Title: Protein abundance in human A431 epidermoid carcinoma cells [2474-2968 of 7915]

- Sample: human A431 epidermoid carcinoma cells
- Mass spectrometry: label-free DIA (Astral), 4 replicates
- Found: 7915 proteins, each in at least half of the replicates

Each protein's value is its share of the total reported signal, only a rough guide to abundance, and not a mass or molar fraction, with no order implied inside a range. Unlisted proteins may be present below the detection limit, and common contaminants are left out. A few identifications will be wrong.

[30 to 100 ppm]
- AAAS Aladin
- AARS2 Alanine--tRNA ligase, mitochondrial
- AATF Protein AATF
- ACADSB Short/branched chain specific acyl-CoA dehydrogenase, mitochondrial
- ACBD3 Golgi resident protein GCP60
- ACD Adrenocortical dysplasia protein homolog
- ACSF2 Medium-chain acyl-CoA ligase ACSF2, mitochondrial
- ACY1 Aminoacylase-1
- ADA Adenosine deaminase
- ADD1 Alpha-adducin
- ADD3 Gamma-adducin
- ADGB Androglobin
- ADNP Activity-dependent neuroprotector homeobox protein
- ADPGK ADP-dependent glucokinase
- AGFG1 Arf-GAP domain and FG repeat-containing protein 1
- AK6 Adenylate kinase isoenzyme 6
- ALDH16A1 Aldehyde dehydrogenase family 16 member A1
- ALDH4A1 Delta-1-pyrroline-5-carboxylate dehydrogenase, mitochondrial
- ANKRD2 Ankyrin repeat domain-containing protein 2
- ANKRD22 Ankyrin repeat domain-containing protein 22
- ANKRD52 Serine/threonine-protein phosphatase 6 regulatory ankyrin repeat subunit C
- AP3M1 AP-3 complex subunit mu-1
- ARFGAP2 ADP-ribosylation factor GTPase-activating protein 2
- ARFGAP3 ADP-ribosylation factor GTPase-activating protein 3
- ARHGAP29 Rho GTPase-activating protein 29
- ARHGEF28 Rho guanine nucleotide exchange factor 28
- ARID1A AT-rich interactive domain-containing protein 1A
- ARMC6 Armadillo repeat-containing protein 6
- ARMT1 Damage-control phosphatase ARMT1
- ASCC1 Activating signal cointegrator 1 complex subunit 1
- ASCC3 Activating signal cointegrator 1 complex subunit 3
- ATAD1 Outer mitochondrial transmembrane helix translocase
- ATG2A Autophagy-related protein 2 homolog A
- ATP2C1 Calcium-transporting ATPase type 2C member 1
- ATP6AP2 Renin receptor
- ATP6V1D V-type proton ATPase subunit D
- ATP6V1E1 V-type proton ATPase subunit E 1
- ATP6V1H V-type proton ATPase subunit H
- ATXN2 Ataxin-2
- AXL Tyrosine-protein kinase receptor UFO
- BABAM2 BRISC and BRCA1-A complex member 2
- BAZ1A Bromodomain adjacent to zinc finger domain protein 1A
- BAZ2A Bromodomain adjacent to zinc finger domain protein 2A
- BCAR3 Breast cancer anti-estrogen resistance protein 3
- BCKDHA 2-oxoisovalerate dehydrogenase subunit alpha, mitochondrial
- BET1 BET1 homolog
- BLM RecQ-like DNA helicase BLM
- BPNT2 Golgi-resident adenosine 3',5'-bisphosphate 3'-phosphatase
- BRD4 Bromodomain-containing protein 4
- BUD31 Protein BUD31 homolog
- C18orf32 UPF0729 protein C18orf32
- C1orf122 Uncharacterized protein C1orf122
- C3 Complement C3
- C6orf132 Uncharacterized protein C6orf132
- CALB2 Calretinin
- CARS2 Probable cysteine--tRNA ligase, mitochondrial
- CCDC137 Coiled-coil domain-containing protein 137
- CCDC22 Coiled-coil domain-containing protein 22
- CD81 CD81 antigen
- CDC27 Cell division cycle protein 27 homolog
- CDC34 Ubiquitin-conjugating enzyme E2 R1
- CDC45 Cell division control protein 45 homolog
- CDK11B Cyclin-dependent kinase 11B
- CDK5 Cyclin-dependent kinase 5
- CDK9 Cyclin-dependent kinase 9
- CEBPB CCAAT/enhancer-binding protein beta
- CGN Cingulin
- CHAF1B Chromatin assembly factor 1 subunit B
- CHAMP1 Chromosome alignment-maintaining phosphoprotein 1
- CIAO2A Cytosolic iron-sulfur assembly component 2A
- CLDN4 Claudin-4
- CLIP1 CAP-Gly domain-containing linker protein 1
- CLIP2 CAP-Gly domain-containing linker protein 2
- CLPP ATP-dependent Clp protease proteolytic subunit, mitochondrial
- CMTM6 CKLF-like MARVEL transmembrane domain-containing protein 6
- CNOT3 CCR4-NOT transcription complex subunit 3
- COA7 Cytochrome c oxidase assembly factor 7
- COG4 Conserved oligomeric Golgi complex subunit 4
- COG5 Conserved oligomeric Golgi complex subunit 5
- COIL Coilin
- COMMD2 COMM domain-containing protein 2
- COPS7B COP9 signalosome complex subunit 7b
- COQ6 Ubiquinone biosynthesis monooxygenase COQ6, mitochondrial
- COX7A2L Cytochrome c oxidase subunit 7A2-like, mitochondrial
- CPSF1 Cleavage and polyadenylation specificity factor subunit 1
- CRLF3 Cytokine receptor-like factor 3
- CRNKL1 Crooked neck-like protein 1
- CRYZL1 Quinone oxidoreductase-like protein 1
- CSNK1D/CSNK1E Casein kinase I isoform delta
- CTH Cystathionine gamma-lyase
- CTSA Lysosomal protective protein
- CTSC Dipeptidyl peptidase 1
- CYB5R1 NADH-cytochrome b5 reductase 1
- DAGLB Diacylglycerol lipase-beta
- DALRD3 DALR anticodon-binding domain-containing protein 3
- DCTD Deoxycytidylate deaminase
- DCUN1D5 DCN1-like protein 5
- DDI2 Protein DDI1 homolog 2
- DDX10 Probable ATP-dependent RNA helicase DDX10
- DDX24 ATP-dependent RNA helicase DDX24
- DDX41 Probable ATP-dependent RNA helicase DDX41
- DDX50 ATP-dependent RNA helicase DDX50
- DHRS4 Dehydrogenase/reductase SDR family member 4
- DHTKD1 2-oxoadipate dehydrogenase complex component E1
- DHX29 ATP-dependent RNA helicase DHX29
- DHX37 Probable ATP-dependent RNA helicase DHX37
- DHX8 ATP-dependent RNA helicase DHX8
- DNAJB2 DnaJ homolog subfamily B member 2
- DNAJC1 DnaJ homolog subfamily C member 1
- DYNLT1 Dynein light chain Tctex-type 1
- EARS2 Nondiscriminating glutamyl-tRNA synthetase EARS2, mitochondrial
- ECHDC3 Enoyl-CoA hydratase domain-containing protein 3, mitochondrial
- EDC3 Enhancer of mRNA-decapping protein 3
- EED Polycomb protein EED
- EEF1AKMT4/EEF1AKMT4-ECE2 EEF1A lysine methyltransferase 4
- EEFSEC Selenocysteine-specific elongation factor
- EHHADH Peroxisomal bifunctional enzyme
- EIF2B4 Translation initiation factor eIF2B subunit delta
- EIF2D Eukaryotic translation initiation factor 2D
- EIF4E2 Eukaryotic translation initiation factor 4E type 2
- ELP3 Elongator complex protein 3
- EMC1 ER membrane protein complex subunit 1
- EMC4 ER membrane protein complex subunit 4
- EMC8 ER membrane protein complex subunit 8
- EPHX2 Bifunctional epoxide hydrolase 2
- EPS15L1 Epidermal growth factor receptor substrate 15-like 1
- ERAL1 GTPase Era, mitochondrial
- ERBIN Erbin
- ESYT2 Extended synaptotagmin-2
- EXD2 Exonuclease 3'-5' domain-containing protein 2
- EXOSC3 Exosome complex component RRP40
- FAM114A2 Protein FAM114A2
- FAM136A Protein FAM136A
- FDX1 Adrenodoxin, mitochondrial
- FGF2 Fibroblast growth factor 2
- FHIP2A FHF complex subunit HOOK interacting protein 2A
- FHL1 Four and a half LIM domains protein 1
- FLYWCH2 FLYWCH family member 2
- FNDC3B Fibronectin type III domain-containing protein 3B
- FOSL1 Fos-related antigen 1
- FRRS1 Ferric-chelate reductase 1
- FUNDC2 FUN14 domain-containing protein 2
- GABPA GA-binding protein alpha chain
- GADD45GIP1 Large ribosomal subunit protein mL64
- GALNT11 Polypeptide N-acetylgalactosaminyltransferase 11
- GALNT5 Polypeptide N-acetylgalactosaminyltransferase 5
- GATAD2B Transcriptional repressor p66-beta
- GATD1 Glutamine amidotransferase-like class 1 domain-containing protein 1
- GBA1 Lysosomal acid glucosylceramidase
- GET4 Golgi to ER traffic protein 4 homolog
- GIGYF2 GRB10-interacting GYF protein 2
- GINS4 DNA replication complex GINS protein SLD5
- GLA Alpha-galactosidase A
- GMPPA Mannose-1-phosphate guanylyltransferase regulatory subunit alpha
- GMPR2 GMP reductase 2
- GNA11 Guanine nucleotide-binding protein subunit alpha-11
- GNA13 Guanine nucleotide-binding protein subunit alpha-13
- GNL2 Nucleolar GTP-binding protein 2
- GOLGA4 Golgin subfamily A member 4
- GOLIM4 Golgi integral membrane protein 4
- GOSR1 Golgi SNAP receptor complex member 1
- GPATCH4 G patch domain-containing protein 4
- GPATCH8 G patch domain-containing protein 8
- GPD1L Glycerol-3-phosphate dehydrogenase 1-like protein
- GSDME Gasdermin-E
- GSPT2 Eukaryotic peptide chain release factor GTP-binding subunit ERF3B
- GTF3C4 General transcription factor 3C polypeptide 4
- GTF3C5 General transcription factor 3C polypeptide 5
- HDGFL3 Hepatoma-derived growth factor-related protein 3
- HECTD1 E3 ubiquitin-protein ligase HECTD1
- HIBCH 3-hydroxyisobutyryl-CoA hydrolase, mitochondrial
- HMBS Porphobilinogen deaminase
- HRAS GTPase HRas
- IDH3G Isocitrate dehydrogenase [NAD] subunit gamma, mitochondrial
- IFIT3 Interferon-induced protein with tetratricopeptide repeats 3
- IGFBP7 Insulin-like growth factor-binding protein 7
- IGSF3 Immunoglobulin superfamily member 3
- IMP3 U3 small nucleolar ribonucleoprotein protein IMP3
- IMPA1 Inositol monophosphatase 1
- INTS3 Integrator complex subunit 3
- IPO11 Importin-11
- IRF2 Interferon regulatory factor 2
- IRF2BPL Probable E3 ubiquitin-protein ligase IRF2BPL
- IRGQ Immunity-related GTPase family Q protein
- ITCH E3 ubiquitin-protein ligase Itchy homolog
- ITGA5 Integrin alpha-5
- JUND Transcription factor JunD
- KATNB1 Katanin p80 WD40 repeat-containing subunit B1
- KDSR 3-ketodihydrosphingosine reductase
- KGD4 Alpha-ketoglutarate dehydrogenase component 4
- KIF13B Kinesin-like protein KIF13B
- KIF23 Kinesin-like protein KIF23
- KLC2 Kinesin light chain 2
- L2HGDH L-2-hydroxyglutarate dehydrogenase, mitochondrial
- LACTB Serine beta-lactamase-like protein LACTB, mitochondrial
- LAMTOR3 Ragulator complex protein LAMTOR3
- LCLAT1 Lysocardiolipin acyltransferase 1
- LPP Lipoma-preferred partner
- LRATD2 Protein LRATD2
- LRRC1 Leucine-rich repeat-containing protein 1
- LRRC40 Leucine-rich repeat-containing protein 40
- LTN1 E3 ubiquitin-protein ligase listerin
- LUC7L Putative RNA-binding protein Luc7-like 1
- LUC7L3 Luc7-like protein 3
- LUZP1 Leucine zipper protein 1
- LYN Tyrosine-protein kinase Lyn
- LYRM7 Complex III assembly factor LYRM7
- MACF1 Microtubule-actin cross-linking factor 1, isoforms 1/2/3/4/5
- MACO1 Macoilin
- MAD1L1 Mitotic spindle assembly checkpoint protein MAD1
- MAK16 Protein MAK16 homolog
- MAN2A1 Alpha-mannosidase 2
- MAN2B1 Lysosomal alpha-mannosidase
- MAP2K4 Dual specificity mitogen-activated protein kinase kinase 4
- MAP7D1 MAP7 domain-containing protein 1
- MAVS Mitochondrial antiviral-signaling protein
- MBD2 Methyl-CpG-binding domain protein 2
- MBD3 Methyl-CpG-binding domain protein 3
- MCCC1 Methylcrotonoyl-CoA carboxylase subunit alpha, mitochondrial
- MCU Calcium uniporter protein, mitochondrial
- MDC1 Mediator of DNA damage checkpoint protein 1
- MIPEP Mitochondrial intermediate peptidase
- MIS18A Protein Mis18-alpha
- MLKL Mixed lineage kinase domain-like protein
- MMS19 MMS19 nucleotide excision repair protein homolog
- MNAT1 CDK-activating kinase assembly factor MAT1
- MORF4L2 Mortality factor 4-like protein 2
- MPST 3-mercaptopyruvate sulfurtransferase
- MRE11 Double-strand break repair protein MRE11
- MRI1 Methylthioribose-1-phosphate isomerase
- MRPL10 Large ribosomal subunit protein uL10m
- MRPL13 Large ribosomal subunit protein uL13m
- MRPL18 Large ribosomal subunit protein uL18m
- MRPL2 Large ribosomal subunit protein uL2m
- MRPL20 Large ribosomal subunit protein bL20m
- MRPL23 Large ribosomal subunit protein uL23m
- MRPL28 Large ribosomal subunit protein bL28m
- MRPL30 Large ribosomal subunit protein uL30m
- MRPL37 Large ribosomal subunit protein mL37
- MRPL4 Large ribosomal subunit protein uL4m
- MRPL41 Large ribosomal subunit protein mL41
- MRPL46 Large ribosomal subunit protein mL46
- MRPL48 Large ribosomal subunit protein mL48
- MRPL53 Large ribosomal subunit protein mL53
- MRPL54 Large ribosomal subunit protein mL54
- MRPL58 Large ribosomal subunit protein mL62
- MRPS14 Small ribosomal subunit protein uS14m
- MRPS15 Small ribosomal subunit protein uS15m
- MRPS17 Small ribosomal subunit protein uS17m
- MRPS18C Small ribosomal subunit protein bS18m
- MRPS24 Small ribosomal subunit protein uS3m
- MRPS5 Small ribosomal subunit protein uS5m
- MT-ND2 NADH-ubiquinone oxidoreductase chain 2
- MTOR Serine/threonine-protein kinase mTOR
- MTPN Myotrophin
- NAPG Gamma-soluble NSF attachment protein
- NAPRT Nicotinate phosphoribosyltransferase
- NCOA5 Nuclear receptor coactivator 5
- NCSTN Nicastrin
- NDUFAF2 NADH dehydrogenase [ubiquinone] 1 alpha subcomplex assembly factor 2
- NDUFAF4 NADH dehydrogenase [ubiquinone] 1 alpha subcomplex assembly factor 4
- NDUFB9 NADH dehydrogenase [ubiquinone] 1 beta subcomplex subunit 9
- NDUFS1 NADH-ubiquinone oxidoreductase 75 kDa subunit, mitochondrial
- NDUFV3 NADH dehydrogenase [ubiquinone] flavoprotein 3, mitochondrial
- NFU1 NFU1 iron-sulfur cluster scaffold homolog, mitochondrial
- NLN Neurolysin, mitochondrial
- NLRP7 NACHT, LRR and PYD domains-containing protein 7
- NOL10 Nucleolar protein 10
- NOP53 Ribosome biogenesis protein NOP53
- NPM3 Nucleoplasmin-3
- NR2C2AP Nuclear receptor 2C2-associated protein
- NSRP1 Nuclear speckle splicing regulatory protein 1
- NSUN2 RNA cytosine C(5)-methyltransferase NSUN2
- NT5C 5'(3')-deoxyribonucleotidase, cytosolic type
- NUBP2 Cytosolic Fe-S cluster assembly factor NUBP2
- NUDT11/NUDT4/NUDT10/… Diphosphoinositol polyphosphate phosphohydrolase 3-beta
- NUDT2 Bis(5'-nucleosyl)-tetraphosphatase [asymmetrical]
- NUF2 Kinetochore protein Nuf2
- NUP214 Nuclear pore complex protein Nup214
- NUP35 Nucleoporin NUP35
- NUP43 Nucleoporin Nup43
- NUP54 Nucleoporin p54
- NUP88 Nuclear pore complex protein Nup88
- NXN Nucleoredoxin
- OCIAD1 OCIA domain-containing protein 1
- OGFOD1 Prolyl 3-hydroxylase OGFOD1
- OGFR Opioid growth factor receptor
- OPA3 Optic atrophy 3 protein
- ORC6 Origin recognition complex subunit 6
- OS9 Protein OS-9
- OSBPL8 Oxysterol-binding protein-related protein 8
- OSBPL9 Oxysterol-binding protein-related protein 9
- OSTF1 Osteoclast-stimulating factor 1
- OTULIN Ubiquitin thioesterase otulin
- OXCT1 Succinyl-CoA:3-ketoacid coenzyme A transferase 1, mitochondrial
- OXSR1 Serine/threonine-protein kinase OSR1
- P4HA2 Prolyl 4-hydroxylase subunit alpha-2
- PAAF1 Proteasomal ATPase-associated factor 1
- PAFAH1B2 Platelet-activating factor acetylhydrolase IB subunit alpha2
- PAK4 Serine/threonine-protein kinase PAK 4
- PALM2AKAP2 PALM2-AKAP2 fusion protein
- PAPOLA Poly(A) polymerase alpha
- PARP9 Protein mono-ADP-ribosyltransferase PARP9
- PATL1 Protein PAT1 homolog 1
- PCYT2 Ethanolamine-phosphate cytidylyltransferase
- PDCD2L Programmed cell death protein 2-like
- PDLIM4 PDZ and LIM domain protein 4
- PEF1 Peflin
- PELO Protein pelota homolog
- PELP1 Proline-, glutamic acid- and leucine-rich protein 1
- PEX11B Peroxisomal membrane protein 11B
- PFDN4 Prefoldin subunit 4
- PGK2 Phosphoglycerate kinase 2
- PGP Glycerol-3-phosphate phosphatase
- PHKG2 Phosphorylase b kinase gamma catalytic chain, liver/testis isoform
- PHLDA3 Pleckstrin homology-like domain family A member 3
- PI4K2A Phosphatidylinositol 4-kinase type 2-alpha
- PIGS GPI-anchor transamidase component PIGS
- PIH1D1 PIH1 domain-containing protein 1
- PIK3C2A Phosphatidylinositol 4-phosphate 3-kinase C2 domain-containing subunit alpha
- PIP4K2C Phosphatidylinositol 5-phosphate 4-kinase type-2 gamma
- PITHD1 PITH domain-containing protein 1
- PITRM1 Presequence protease, mitochondrial
- PLD3 5'-3' exonuclease PLD3
- PLEKHF2 Pleckstrin homology domain-containing family F member 2
- PLGRKT Plasminogen receptor (KT)
- PODXL Podocalyxin
- POLA2 DNA polymerase alpha subunit B
- POLD2 DNA polymerase delta subunit 2
- POLR1B DNA-directed RNA polymerase I subunit RPA2
- POLR2G DNA-directed RNA polymerase II subunit RPB7
- PPHLN1 Periphilin-1
- PPIE Peptidyl-prolyl cis-trans isomerase E
- PPIG Peptidyl-prolyl cis-trans isomerase G
- PPP1R14B Protein phosphatase 1 regulatory subunit 14B
- PPP1R7 Protein phosphatase 1 regulatory subunit 7
- PPP1R8 Nuclear inhibitor of protein phosphatase 1
- PPP4R1 Serine/threonine-protein phosphatase 4 regulatory subunit 1
- PPP6R3 Serine/threonine-protein phosphatase 6 regulatory subunit 3
- PRCC Proline-rich protein PRCC
- PRCP Lysosomal Pro-X carboxypeptidase
- PREB Guanine nucleotide-exchange factor SEC12
- PRIM2 DNA primase large subunit
- PRKAG1 5'-AMP-activated protein kinase subunit gamma-1
- PRKRA Interferon-inducible double-stranded RNA-dependent protein kinase activator A
- PRP4K Serine/threonine-protein kinase PRP4 homolog
- PRPF38A Pre-mRNA-splicing factor 38A
- PRPSAP1 Phosphoribosyl pyrophosphate synthase-associated protein 1
- PRRC2A Protein PRRC2A
- PTER N-acetyltaurine hydrolase
- PTGR2 Prostaglandin reductase 2
- PTPN23 Tyrosine-protein phosphatase non-receptor type 23
- PTTG1IP Pituitary tumor-transforming gene 1 protein-interacting protein
- PUDP Pseudouridine-5'-phosphatase
- PUS1 Pseudouridylate synthase 1 homolog
- PUS7 Pseudouridylate synthase 7 homolog
- QNG1 Queuosine 5'-phosphate N-glycosylase/hydrolase
- QRICH1 Transcriptional regulator QRICH1
- QTRT2 Queuine tRNA-ribosyltransferase accessory subunit 2
- RAB12 Ras-related protein Rab-12
- RAB22A Ras-related protein Rab-22A
- RAB3D Ras-related protein Rab-3D
- RAB3GAP2 Rab3 GTPase-activating protein non-catalytic subunit
- RAB5A Ras-related protein Rab-5A
- RAB8B Ras-related protein Rab-8B
- RABL3 Rab-like protein 3
- RACGAP1 Rac GTPase-activating protein 1
- RAMAC/RAMACL RNA guanine-N7 methyltransferase activating subunit
- RAP1GDS1 Rap1 GTPase-GDP dissociation stimulator 1
- RBM12B RNA-binding protein 12B
- RBM15 RNA-binding protein 15
- RBM27 RNA-binding protein 27
- RBM41 RNA-binding protein 41
- RCOR3 REST corepressor 3
- RELCH RAB11-binding protein RELCH
- REPS1 RalBP1-associated Eps domain-containing protein 1
- RFC1 Replication factor C subunit 1
- RIF1 Telomere-associated protein RIF1
- RIOK1 Serine/threonine-protein kinase RIO1
- RNF181 E3 ubiquitin-protein ligase RNF181
- RNF2 E3 ubiquitin-protein ligase RING2
- RP2 Protein XRP2
- RPAP2 Putative RNA polymerase II subunit B1 CTD phosphatase RPAP2
- RPL22L1 Ribosomal protein eL22-like
- RRAS Ras-related protein R-Ras
- RRP7A Ribosomal RNA-processing protein 7 homolog A
- RSBN1 Lysine-specific demethylase 9
- RTCA RNA 3'-terminal phosphate cyclase
- RTF2 Replication termination factor 2
- RUFY1 RUN and FYVE domain-containing protein 1
- SAP30BP SAP30-binding protein
- SCAMP1 Secretory carrier-associated membrane protein 1
- SCARB2 Lysosome membrane protein 2
- SCYL1 N-terminal kinase-like protein
- SDAD1 Protein SDA1 homolog
- SEC23A Protein transport protein Sec23A
- SEL1L Protein sel-1 homolog 1
- SEPHS1 Selenide, water dikinase 1
- SERPINB2 Plasminogen activator inhibitor 2
- SF3B5 Splicing factor 3B subunit 5
- SH3BP1/BARGIN SH3 domain-binding protein 1
- SH3GLB2 Endophilin-B2
- SH3KBP1 SH3 domain-containing kinase-binding protein 1
- SLC12A2 Solute carrier family 12 member 2
- SLC25A22 Mitochondrial glutamate carrier 1
- SLC39A14 Metal cation symporter ZIP14
- SLC44A2 Choline transporter-like protein 2
- SLC4A7 Sodium bicarbonate cotransporter 3
- SLX9 Ribosome biogenesis protein SLX9 homolog
- SMARCA4 SWI/SNF-related matrix-associated actin-dependent regulator of chromatin subfamily A member 4
- SMCHD1 Structural maintenance of chromosomes flexible hinge domain-containing protein 1
- SMG1 Serine/threonine-protein kinase SMG1
- SNX9 Sorting nexin-9
- SORBS3 Vinexin
- SOWAHC Ankyrin repeat domain-containing protein SOWAHC
- SPAG5 Sperm-associated antigen 5
- SPC24 Kinetochore protein Spc24
- SPC25 Kinetochore protein Spc25
- SRA1 Steroid receptor RNA activator 1
- SRBD1 S1 RNA-binding domain-containing protein 1
- SRXN1 Sulfiredoxin-1
- STAP2 Signal-transducing adaptor protein 2
- STAT2 Signal transducer and activator of transcription 2
- STAT6 Signal transducer and activator of transcription 6
- STAU2 Double-stranded RNA-binding protein Staufen homolog 2
- STK4 Serine/threonine-protein kinase 4
- STRN Striatin
- STX12 Syntaxin-12
- STX5 Syntaxin-5
- SUMF2 Inactive C-alpha-formylglycine-generating enzyme 2
- SUN1 SUN domain-containing protein 1
- SUPT6H Transcription elongation factor SPT6
- SVIL Supervillin
- SYF2 Pre-mRNA-splicing factor SYF2
- SYMPK Symplekin
- SYPL1 Synaptophysin-like protein 1
- TACC2 Transforming acidic coiled-coil-containing protein 2
- TARS2 Threonine--tRNA ligase, mitochondrial
- TBC1D23 TBC1 domain family member 23
- THG1L Probable tRNA(His) guanylyltransferase
- THOC1 THO complex subunit 1
- THUMPD3 tRNA (guanine(6)-N(2))-methyltransferase THUMP3
- THYN1 Thymocyte nuclear protein 1
- TIGAR Fructose-2,6-bisphosphatase TIGAR
- TIPIN TIMELESS-interacting protein
- TJAP1 Tight junction-associated protein 1
- TMED1 Transmembrane emp24 domain-containing protein 1
- TMED8 Protein TMED8
- TMEM230 Transmembrane protein 230
- TMEM41A Transmembrane protein 41A
- TMX2 Thioredoxin-related transmembrane protein 2
- TNPO2 Transportin-2
- TOMM22 Mitochondrial import receptor subunit TOM22 homolog
- TP53BP1 TP53-binding protein 1
- TPBG Trophoblast glycoprotein
- TRAFD1 TRAF-type zinc finger domain-containing protein 1
- TRAPPC13 Trafficking protein particle complex subunit 13
- TRIM16 Tripartite motif-containing protein 16
- TRIM5 Tripartite motif-containing protein 5
- TRMT2A tRNA (uracil-5-)-methyltransferase homolog A
- TRMT6 tRNA (adenine(58)-N(1))-methyltransferase non-catalytic subunit TRM6
- TRUB1 Pseudouridylate synthase TRUB1
- TSG101 Tumor susceptibility gene 101 protein
- TST Thiosulfate sulfurtransferase
- TTI1 TELO2-interacting protein 1 homolog
- TXLNG Gamma-taxilin
- UBE2R2 Ubiquitin-conjugating enzyme E2 R2
- UNG Uracil-DNA glycosylase
- USP47 Ubiquitin carboxyl-terminal hydrolase 47
- UTP14A U3 small nucleolar RNA-associated protein 14 homolog A
- UTP20 Small subunit processome component 20 homolog
- UTP4 U3 small nucleolar RNA-associated protein 4 homolog
- VAT1 Synaptic vesicle membrane protein VAT-1 homolog
- VKORC1L1 Vitamin K epoxide reductase complex subunit 1-like protein 1
- VMA12 Vacuolar ATPase assembly protein VMA12
- VPS45 Vacuolar protein sorting-associated protein 45
- VPS4A Vacuolar protein sorting-associated protein 4A
- VPS53 Vacuolar protein sorting-associated protein 53 homolog
- WARS2 Tryptophan--tRNA ligase, mitochondrial
- WASL Actin nucleation-promoting factor WASL
- WDR45B WD repeat domain phosphoinositide-interacting protein 3
- WDR46 WD repeat-containing protein 46
- WDR5 WD repeat-containing protein 5
- WDR55 WD repeat-containing protein 55
- XPO7 Exportin-7
- XRN1 5'-3' exoribonuclease 1
- YAP1 Transcriptional coactivator YAP1
- YARS2 Tyrosine--tRNA ligase, mitochondrial
- YME1L1 ATP-dependent zinc metalloprotease YME1L1
- YTHDC2 3'-5' RNA helicase YTHDC2
- YTHDF3 YTH domain-containing family protein 3
- ZC3H7A Zinc finger CCCH domain-containing protein 7A
- ZFAND6 AN1-type zinc finger protein 6
- ZNRD2 Protein ZNRD2
- ZW10 Centromere/kinetochore protein zw10 homolog